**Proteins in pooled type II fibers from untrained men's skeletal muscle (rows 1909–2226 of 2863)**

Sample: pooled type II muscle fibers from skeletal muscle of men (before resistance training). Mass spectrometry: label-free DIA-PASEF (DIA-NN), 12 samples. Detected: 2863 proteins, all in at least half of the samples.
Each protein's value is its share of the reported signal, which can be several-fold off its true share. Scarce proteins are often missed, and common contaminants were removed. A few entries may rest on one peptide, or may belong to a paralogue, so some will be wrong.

1909. SDR39U1 Epimerase family protein SDR39U1	26 ppm
1910. HMBS Porphobilinogen deaminase	26 ppm
1911. ATPAF1 ATP synthase mitochondrial F1 complex assembly factor 1	26 ppm
1912. AK4 Adenylate kinase 4, mitochondrial	26 ppm
1913. DPT Dermatopontin	26 ppm
1914. TCEA3 Transcription elongation factor A protein 3	26 ppm
1915. ARID4A AT-rich interactive domain-containing protein 4A	26 ppm
1916. SORD Sorbitol dehydrogenase	26 ppm
1917. ACSM5 Acyl-coenzyme A synthetase ACSM5, mitochondrial	26 ppm
1918. RANBP2 E3 SUMO-protein ligase RanBP2	26 ppm, seen in 11 of 12
1919. ENPP4 Bis(5'-adenosyl)-triphosphatase ENPP4	26 ppm
1920. UROD Uroporphyrinogen decarboxylase	26 ppm
1921. MYOZ2 Myozenin-2	26 ppm
1922. RPS8 Small ribosomal subunit protein eS8	26 ppm
1923. MRPL37 Large ribosomal subunit protein mL37	26 ppm
1924. SIRT2 NAD-dependent protein deacetylase sirtuin-2	26 ppm
1925. SF3B1 Splicing factor 3B subunit 1	26 ppm
1926. HCCS Holocytochrome c-type synthase	26 ppm
1927. SKIC8 Superkiller complex protein 8	26 ppm
1928. ALDH1A2 Retinal dehydrogenase 2	26 ppm, seen in 9 of 12
1929. MFN2 Mitofusin-2	26 ppm
1930. PLIN5 Perilipin-5	25 ppm
1931. DYNC1LI2 Cytoplasmic dynein 1 light intermediate chain 2	25 ppm
1932. FILIP1 Filamin-A-interacting protein 1	25 ppm
1933. NADK2 NAD kinase 2, mitochondrial	25 ppm
1934. PPP2CA Serine/threonine-protein phosphatase 2A catalytic subunit alpha isoform	25 ppm
1935. SEC23A Protein transport protein Sec23A	25 ppm
1936. RPL23A Large ribosomal subunit protein uL23	25 ppm
1937. HNRNPC Heterogeneous nuclear ribonucleoproteins C1/C2	25 ppm
1938. IGBP1 Immunoglobulin-binding protein 1	25 ppm
1939. NUDT2 Bis(5'-nucleosyl)-tetraphosphatase [asymmetrical]	25 ppm
1940. MAP2K2 Dual specificity mitogen-activated protein kinase kinase 2	25 ppm
1941. TTLL12 Tubulin--tyrosine ligase-like protein 12	25 ppm
1942. BUB3 Mitotic checkpoint protein BUB3	25 ppm
1943. TMEM223 Transmembrane protein 223	25 ppm
1944. ACSS3 Acyl-CoA synthetase short-chain family member 3, mitochondrial	25 ppm
1945. KIFBP KIF-binding protein	25 ppm
1946. UBL5 Ubiquitin-like protein 5	25 ppm
1947. NCK2 Cytoplasmic protein NCK2	25 ppm
1948. UBE2K Ubiquitin-conjugating enzyme E2 K	25 ppm, seen in 7 of 12
1949. IGHG3 Immunoglobulin heavy constant gamma 3	25 ppm
1950. EMC2 ER membrane protein complex subunit 2	25 ppm
1951. EML2 Echinoderm microtubule-associated protein-like 2	25 ppm
1952. AGK Acylglycerol kinase, mitochondrial	25 ppm
1953. PTRH2 Peptidyl-tRNA hydrolase 2, mitochondrial	25 ppm
1954. CHORDC1 Cysteine and histidine-rich domain-containing protein 1	25 ppm
1955. TSSC4 U5 small nuclear ribonucleoprotein TSSC4	25 ppm, seen in 11 of 12
1956. PGRMC1 Membrane-associated progesterone receptor component 1	25 ppm, seen in 11 of 12
1957. MAPK3 Mitogen-activated protein kinase 3	25 ppm
1958. STAT3 Signal transducer and activator of transcription 3	25 ppm
1959. CPSF6 Cleavage and polyadenylation specificity factor subunit 6	25 ppm, seen in 9 of 12
1960. RRAD GTP-binding protein RAD	25 ppm
1961. RASA3 Ras GTPase-activating protein 3	25 ppm
1962. UBAP2L Ubiquitin-associated protein 2-like	24 ppm
1963. RDH14 Retinol dehydrogenase 14	24 ppm
1964. SLC16A1 Monocarboxylate transporter 1	24 ppm
1965. EMC1 ER membrane protein complex subunit 1	24 ppm
1966. COA1 Cytochrome c oxidase assembly factor 1 homolog	24 ppm, seen in 9 of 12
1967. CLASP2 CLIP-associating protein 2	24 ppm
1968. QRSL1 Glutamyl-tRNA(Gln) amidotransferase subunit A, mitochondrial	24 ppm
1969. PALLD Palladin	24 ppm
1970. EIF4E3 Eukaryotic translation initiation factor 4E type 3	24 ppm
1971. SEPTIN11 Septin-11	24 ppm
1972. CMA1 Chymase	24 ppm
1973. LAMTOR1 Ragulator complex protein LAMTOR1	24 ppm
1974. MTIF2 Translation initiation factor IF-2, mitochondrial	24 ppm
1975. EEA1 Early endosome antigen 1	24 ppm
1976. CCDC25 Coiled-coil domain-containing protein 25	24 ppm
1977. UBE2F NEDD8-conjugating enzyme UBE2F	24 ppm
1978. DNAJB2 DnaJ homolog subfamily B member 2	24 ppm
1979. TFRC Transferrin receptor protein 1	24 ppm
1980. SUGT1 Protein SGT1 homolog	24 ppm
1981. ANO6 Anoctamin-6	24 ppm
1982. ARIH1 E3 ubiquitin-protein ligase ARIH1	24 ppm
1983. PPM1B Protein phosphatase 1B	24 ppm
1984. COPA Coatomer subunit alpha	24 ppm
1985. KHSRP Far upstream element-binding protein 2	24 ppm
1986. BCCIP BRCA2 and CDKN1A-interacting protein	24 ppm, seen in 11 of 12
1987. APEX1 DNA repair nuclease/redox regulator APEX1	24 ppm
1988. SET Protein SET	24 ppm
1989. TSTD1 Thiosulfate:glutathione sulfurtransferase	24 ppm
1990. AP2M1 AP-2 complex subunit mu	24 ppm
1991. COX17 Cytochrome c oxidase copper chaperone	24 ppm
1992. ACSS1 Acetyl-coenzyme A synthetase 2-like, mitochondrial	24 ppm
1993. GLUL Glutamine synthetase	24 ppm
1994. CARS2 Probable cysteine--tRNA ligase, mitochondrial	24 ppm
1995. MAIP1 m-AAA protease-interacting protein 1, mitochondrial	23 ppm
1996. RNF181 E3 ubiquitin-protein ligase RNF181	23 ppm
1997. RPL8 Large ribosomal subunit protein uL2	23 ppm, seen in 11 of 12
1998. MRPL46 Large ribosomal subunit protein mL46	23 ppm
1999. SH3GLB2 Endophilin-B2	23 ppm
2000. RPS9 Small ribosomal subunit protein uS4	23 ppm
2001. CAV2 Caveolin-2	23 ppm
2002. FAF1 FAS-associated factor 1	23 ppm, seen in 11 of 12
2003. F13A1 Coagulation factor XIII A chain	23 ppm
2004. STAM Signal transducing adapter molecule 1	23 ppm
2005. MT-CO3 Cytochrome c oxidase subunit 3	23 ppm
2006. TBRG4 FAST kinase domain-containing protein 4	23 ppm
2007. TSG101 Tumor susceptibility gene 101 protein	23 ppm
2008. DIAPH1 Protein diaphanous homolog 1	23 ppm
2009. NPTN Neuroplastin	23 ppm, seen in 11 of 12
2010. HP1BP3 Heterochromatin protein 1-binding protein 3	23 ppm
2011. CLYBL Citramalyl-CoA lyase, mitochondrial	23 ppm
2012. JAGN1 Protein jagunal homolog 1	23 ppm
2013. MLEC Malectin	23 ppm
2014. RPS25 Small ribosomal subunit protein eS25	23 ppm
2015. MLYCD Malonyl-CoA decarboxylase, mitochondrial	23 ppm
2016. EHD4 EH domain-containing protein 4	23 ppm
2017. TBC1D4 TBC1 domain family member 4	23 ppm
2018. RBP1 Retinol-binding protein 1	23 ppm, seen in 10 of 12
2019. CDK5RAP3 CDK5 regulatory subunit-associated protein 3	22 ppm
2020. EIF2B3 Translation initiation factor eIF2B subunit gamma	22 ppm
2021. SMIM11 Small integral membrane protein 11	22 ppm
2022. ASAH1 Acid ceramidase	22 ppm
2023. GALE UDP-glucose 4-epimerase	22 ppm
2024. UBE2G2 Ubiquitin-conjugating enzyme E2 G2	22 ppm
2025. VAMP5 Vesicle-associated membrane protein 5	22 ppm, seen in 11 of 12
2026. FLOT2 Flotillin-2	22 ppm
2027. BST2 Bone marrow stromal antigen 2	22 ppm
2028. ACTR3 Actin-related protein 3	22 ppm
2029. AP2B1 AP-2 complex subunit beta	22 ppm
2030. C8orf82 UPF0598 protein C8orf82	22 ppm
2031. DCAF11 DDB1- and CUL4-associated factor 11	22 ppm
2032. TPPP Tubulin polymerization-promoting protein	22 ppm, seen in 11 of 12
2033. THRAP3 Thyroid hormone receptor-associated protein 3	22 ppm, seen in 11 of 12
2034. NAPG Gamma-soluble NSF attachment protein	22 ppm
2035. SERPINH1 Serpin H1	22 ppm
2036. MMAB Corrinoid adenosyltransferase MMAB	22 ppm
2037. GSPT2 Eukaryotic peptide chain release factor GTP-binding subunit ERF3B	22 ppm, seen in 9 of 12
2038. HYOU1 Hypoxia up-regulated protein 1	22 ppm
2039. SNU13 NHP2-like protein 1	22 ppm
2040. GADD45GIP1 Large ribosomal subunit protein mL64	22 ppm
2041. POR NADPH--cytochrome P450 reductase	22 ppm
2042. BPNT1 3'(2'),5'-bisphosphate nucleotidase 1	22 ppm
2043. SMYD5 Protein-lysine N-trimethyltransferase SMYD5	22 ppm
2044. MSRA Mitochondrial peptide methionine sulfoxide reductase	22 ppm, seen in 11 of 12
2045. HNRNPF Heterogeneous nuclear ribonucleoprotein F	22 ppm
2046. MGLL Monoglyceride lipase	22 ppm
2047. TOMM40 Mitochondrial import receptor subunit TOM40 homolog	22 ppm
2048. DENR Density-regulated protein	22 ppm
2049. COA5 Cytochrome c oxidase assembly factor 5	22 ppm
2050. TRIM28 Transcription intermediary factor 1-beta	22 ppm
2051. CARS1 Cysteine--tRNA ligase, cytoplasmic	22 ppm
2052. STAT5B Signal transducer and activator of transcription 5B	22 ppm
2053. TPMT Thiopurine S-methyltransferase	22 ppm, seen in 11 of 12
2054. UBR4 E3 ubiquitin-protein ligase UBR4	22 ppm
2055. PPIC Peptidyl-prolyl cis-trans isomerase C	22 ppm, seen in 9 of 12
2056. AUH Methylglutaconyl-CoA hydratase, mitochondrial	22 ppm
2057. INPP1 Inositol polyphosphate 1-phosphatase	22 ppm
2058. STX4 Syntaxin-4	21 ppm
2059. PDCD10 Programmed cell death protein 10	21 ppm
2060. DCAF7 DDB1- and CUL4-associated factor 7	21 ppm
2061. ITGB1BP2 Integrin beta-1-binding protein 2	21 ppm
2062. TMEM14C Transmembrane protein 14C	21 ppm
2063. PPP1R3D Protein phosphatase 1 regulatory subunit 3D	21 ppm
2064. HNRNPH2 Heterogeneous nuclear ribonucleoprotein H2	21 ppm, seen in 10 of 12
2065. SYNGR1 Synaptogyrin-1	21 ppm, seen in 9 of 12
2066. RICTOR Rapamycin-insensitive companion of mTOR	21 ppm, seen in 10 of 12
2067. IGHV3-9 Immunoglobulin heavy variable 3-9	21 ppm
2068. NBAS NBAS subunit of NRZ tethering complex	21 ppm, seen in 11 of 12
2069. RABGGTB Geranylgeranyl transferase type-2 subunit beta	21 ppm
2070. SELENOW Selenoprotein W	21 ppm
2071. USP7 Ubiquitin carboxyl-terminal hydrolase 7	21 ppm
2072. TARDBP TAR DNA-binding protein 43	21 ppm
2073. DOHH Deoxyhypusine hydroxylase	21 ppm
2074. CYGB Cytoglobin	21 ppm, seen in 8 of 12
2075. COL1A1 Collagen alpha-1(I) chain	21 ppm, seen in 11 of 12
2076. RBBP4 Histone-binding protein RBBP4	21 ppm, seen in 7 of 12
2077. YTHDF3 YTH domain-containing family protein 3	21 ppm
2078. TPD52 Tumor protein D52	21 ppm
2079. BABAM1 BRISC and BRCA1-A complex member 1	21 ppm, seen in 11 of 12
2080. ZRANB2 Zinc finger Ran-binding domain-containing protein 2	21 ppm
2081. TMEM38A Trimeric intracellular cation channel type A	21 ppm
2082. ERLIN2 Erlin-2	21 ppm
2083. LSM14B Protein LSM14 homolog B	21 ppm
2084. GNG12 Guanine nucleotide-binding protein G(I)/G(S)/G(O) subunit gamma-12	21 ppm
2085. SULT1A3 Sulfotransferase 1A3	21 ppm
2086. AKAP1 A-kinase anchor protein 1, mitochondrial	21 ppm
2087. HEBP1 Heme-binding protein 1	21 ppm
2088. STX12 Syntaxin-12	21 ppm, seen in 10 of 12
2089. ISOC1 Isochorismatase domain-containing protein 1	21 ppm
2090. TRMT112 Multifunctional methyltransferase subunit TRM112-like protein	21 ppm
2091. CPNE3 Copine-3	21 ppm
2092. TRIAP1 TP53-regulated inhibitor of apoptosis 1	21 ppm
2093. THOP1 Thimet oligopeptidase	20 ppm
2094. BNIP1 Vesicle transport protein SEC20	20 ppm, seen in 11 of 12
2095. FKBP5 Peptidyl-prolyl cis-trans isomerase FKBP5	20 ppm
2096. STYXL2 Serine/threonine/tyrosine-interacting-like protein 2	20 ppm
2097. TUBB4A Tubulin beta-4A chain	20 ppm, seen in 11 of 12
2098. EFTUD2 116 kDa U5 small nuclear ribonucleoprotein component	20 ppm
2099. IGKV2-30 Immunoglobulin kappa variable 2-30	20 ppm, seen in 10 of 12
2100. VPS36 Vacuolar protein-sorting-associated protein 36	20 ppm, seen in 10 of 12
2101. ATE1 Arginyl-tRNA--protein transferase 1	20 ppm
2102. QKI KH domain-containing RNA-binding protein QKI	20 ppm, seen in 11 of 12
2103. CAPG Macrophage-capping protein	20 ppm, seen in 10 of 12
2104. CNP 2',3'-cyclic-nucleotide 3'-phosphodiesterase	20 ppm
2105. NGLY1 Peptide-N(4)-(N-acetyl-beta-glucosaminyl)asparagine amidase	20 ppm
2106. FLOT1 Flotillin-1	20 ppm
2107. SIX4 Homeobox protein SIX4	20 ppm
2108. CARHSP1 Calcium-regulated heat-stable protein 1	20 ppm, seen in 11 of 12
2109. ABRA Actin-binding Rho-activating protein	20 ppm, seen in 11 of 12
2110. MRPL48 Large ribosomal subunit protein mL48	20 ppm
2111. MRPS30 Large ribosomal subunit protein mL65	20 ppm
2112. MRI1 Methylthioribose-1-phosphate isomerase	20 ppm, seen in 9 of 12
2113. THEM4 Acyl-coenzyme A thioesterase THEM4	20 ppm, seen in 10 of 12
2114. RER1 Protein RER1	20 ppm, seen in 11 of 12
2115. HOOK3 Protein Hook homolog 3	20 ppm
2116. GOLPH3 Golgi phosphoprotein 3	20 ppm, seen in 11 of 12
2117. RPL30 Large ribosomal subunit protein eL30	19 ppm
2118. GMPS GMP synthase [glutamine-hydrolyzing]	19 ppm, seen in 11 of 12
2119. UBE2O (E3-independent) E2 ubiquitin-conjugating enzyme	19 ppm
2120. BNIP3 BCL2/adenovirus E1B 19 kDa protein-interacting protein 3	19 ppm
2121. SEPHS1 Selenide, water dikinase 1	19 ppm
2122. MMRN2 Multimerin-2	19 ppm, seen in 7 of 12
2123. IGFBP7 Insulin-like growth factor-binding protein 7	19 ppm, seen in 11 of 12
2124. MRPL19 Large ribosomal subunit protein bL19m	19 ppm
2125. RBM8A RNA-binding protein 8A	19 ppm
2126. AHCYL1 S-adenosylhomocysteine hydrolase-like protein 1	19 ppm, seen in 11 of 12
2127. RPL18 Large ribosomal subunit protein eL18	19 ppm
2128. SUPV3L1 ATP-dependent RNA helicase SUPV3L1, mitochondrial	19 ppm
2129. LHPP Phospholysine phosphohistidine inorganic pyrophosphate phosphatase	19 ppm, seen in 11 of 12
2130. NUDT16 U8 snoRNA-decapping enzyme	19 ppm, seen in 10 of 12
2131. ASS1 Argininosuccinate synthase	19 ppm, seen in 11 of 12
2132. KIAA1191 Putative monooxygenase p33MONOX	19 ppm, seen in 11 of 12
2133. CRK Adapter molecule crk	19 ppm
2134. TOMM22 Mitochondrial import receptor subunit TOM22 homolog	19 ppm
2135. OSBPL6 Oxysterol-binding protein-related protein 6	19 ppm
2136. BORCS7 BLOC-1-related complex subunit 7	19 ppm, seen in 10 of 12
2137. ALYREF THO complex subunit 4	19 ppm, seen in 11 of 12
2138. MYOF Myoferlin	19 ppm, seen in 10 of 12
2139. RPS23 Small ribosomal subunit protein uS12	19 ppm
2140. ATG4B Cysteine protease ATG4B	19 ppm
2141. AGPS Alkyldihydroxyacetonephosphate synthase, peroxisomal	19 ppm, seen in 11 of 12
2142. GOLGA3 Golgin subfamily A member 3	19 ppm, seen in 9 of 12
2143. TSN Translin	19 ppm
2144. SF3A1 Splicing factor 3A subunit 1	19 ppm
2145. NOP14 Nucleolar protein 14	19 ppm, seen in 6 of 12
2146. PAK1 Serine/threonine-protein kinase PAK 1	19 ppm
2147. CHCHD2 Coiled-coil-helix-coiled-coil-helix domain-containing protein 2	19 ppm
2148. C19orf12 Protein C19orf12	19 ppm, seen in 11 of 12
2149. SENP8 Sentrin-specific protease 8	19 ppm
2150. MT-CYB Cytochrome b	19 ppm, seen in 9 of 12
2151. ACTL6A Actin-like protein 6A	19 ppm
2152. POFUT1 GDP-fucose protein O-fucosyltransferase 1	19 ppm
2153. JCHAIN Immunoglobulin J chain	19 ppm, seen in 8 of 12
2154. BCKDHB 2-oxoisovalerate dehydrogenase subunit beta, mitochondrial	19 ppm, seen in 10 of 12
2155. LRRC2 Leucine-rich repeat-containing protein 2	19 ppm
2156. ATPAF2 ATP synthase mitochondrial F1 complex assembly factor 2	19 ppm, seen in 11 of 12
2157. SLK STE20-like serine/threonine-protein kinase	19 ppm, seen in 11 of 12
2158. PPP2R3A Serine/threonine-protein phosphatase 2A regulatory subunit B'' subunit alpha	19 ppm
2159. ACTR1B Beta-centractin	19 ppm
2160. NRBP1 Nuclear receptor-binding protein	19 ppm
2161. COPG1 Coatomer subunit gamma-1	18 ppm
2162. HSPA12B Heat shock 70 kDa protein 12B	18 ppm
2163. PGLYRP2 N-acetylmuramoyl-L-alanine amidase	18 ppm
2164. CHMP2A Charged multivesicular body protein 2a	18 ppm, seen in 7 of 12
2165. METAP1 Methionine aminopeptidase 1	18 ppm
2166. MRPL45 Large ribosomal subunit protein mL45	18 ppm
2167. ABHD16A Phosphatidylserine lipase ABHD16A	18 ppm
2168. PRKAA1 5'-AMP-activated protein kinase catalytic subunit alpha-1	18 ppm
2169. PCNA Proliferating cell nuclear antigen	18 ppm, seen in 11 of 12
2170. BROX BRO1 domain-containing protein BROX	18 ppm
2171. MRRF Ribosome-recycling factor, mitochondrial	18 ppm, seen in 9 of 12
2172. GPX7 Glutathione peroxidase 7	18 ppm, seen in 11 of 12
2173. GPT2 Alanine aminotransferase 2	18 ppm, seen in 10 of 12
2174. RHOC Rho-related GTP-binding protein RhoC	18 ppm, seen in 9 of 12
2175. KTI12 Protein KTI12 homolog	18 ppm
2176. PHYHD1 Phytanoyl-CoA dioxygenase domain-containing protein 1	18 ppm
2177. DRG2 Developmentally-regulated GTP-binding protein 2	18 ppm
2178. CNST Consortin	18 ppm
2179. MRPS34 Small ribosomal subunit protein mS34	18 ppm, seen in 10 of 12
2180. IGHV1-18 Immunoglobulin heavy variable 1-18	18 ppm, seen in 9 of 12
2181. RAB9A Ras-related protein Rab-9A	18 ppm, seen in 11 of 12
2182. CNBP CCHC-type zinc finger nucleic acid binding protein	18 ppm
2183. GUSB Beta-glucuronidase	18 ppm
2184. HUWE1 E3 ubiquitin-protein ligase HUWE1	18 ppm
2185. PFAS Phosphoribosylformylglycinamidine synthase	18 ppm
2186. LIN7C Protein lin-7 homolog C	18 ppm, seen in 11 of 12
2187. NMRK1 Nicotinamide riboside kinase 1	18 ppm
2188. TRAPPC3 Trafficking protein particle complex subunit 3	18 ppm, seen in 11 of 12
2189. COX20 Cytochrome c oxidase assembly protein COX20, mitochondrial	18 ppm
2190. TRIM63 E3 ubiquitin-protein ligase TRIM63	18 ppm
2191. ILF2 Interleukin enhancer-binding factor 2	18 ppm, seen in 9 of 12
2192. SNAP23 Synaptosomal-associated protein 23	18 ppm
2193. PPIL3 Peptidyl-prolyl cis-trans isomerase-like 3	18 ppm
2194. UBQLN2 Ubiquilin-2	18 ppm
2195. ANKRD1 Ankyrin repeat domain-containing protein 1	18 ppm, seen in 8 of 12
2196. AGO2 Protein argonaute-2	17 ppm
2197. CYRIA CYFIP-related Rac1 interactor A	17 ppm, seen in 9 of 12
2198. NCK1 SH2/SH3 adapter protein NCK1	17 ppm
2199. HDLBP Vigilin	17 ppm
2200. PCMTD1 Protein-L-isoaspartate O-methyltransferase domain-containing protein 1	17 ppm, seen in 9 of 12
2201. SYPL1 Synaptophysin-like protein 1	17 ppm, seen in 10 of 12
2202. MTR Methionine synthase	17 ppm
2203. THY1 Thy-1 membrane glycoprotein	17 ppm, seen in 11 of 12
2204. PPIE Peptidyl-prolyl cis-trans isomerase E	17 ppm
2205. RAB4A Ras-related protein Rab-4A	17 ppm
2206. MFF Mitochondrial fission factor	17 ppm
2207. AKT1S1 Proline-rich AKT1 substrate 1	17 ppm, seen in 10 of 12
2208. BCO2 Carotenoid-cleaving dioxygenase, mitochondrial	17 ppm
2209. TPR Nucleoprotein TPR	17 ppm
2210. CLIC1 Chloride intracellular channel protein 1	17 ppm
2211. KIAA1671 Uncharacterized protein KIAA1671	17 ppm, seen in 10 of 12
2212. RPL31 Large ribosomal subunit protein eL31	17 ppm
2213. CSNK1A1 Casein kinase I isoform alpha	17 ppm
2214. SEPTIN7 Septin-7	17 ppm
2215. ADD1 Alpha-adducin	17 ppm, seen in 11 of 12
2216. RAB24 Ras-related protein Rab-24	17 ppm
2217. CORO1B Coronin-1B	17 ppm, seen in 11 of 12
2218. SLC37A4 Glucose-6-phosphate exchanger SLC37A4	17 ppm
2219. ADPRH ADP-ribosylhydrolase ARH1	17 ppm
2220. ATXN10 Ataxin-10	17 ppm
2221. CACYBP Calcyclin-binding protein	17 ppm
2222. RBMX RNA-binding motif protein, X chromosome	17 ppm
2223. PPP1R12A Protein phosphatase 1 regulatory subunit 12A	17 ppm, seen in 10 of 12
2224. CASP7 Caspase-7	17 ppm, seen in 9 of 12
2225. CD63 CD63 antigen	17 ppm, seen in 9 of 12
2226. STARD7 StAR-related lipid transfer protein 7, mitochondrial	17 ppm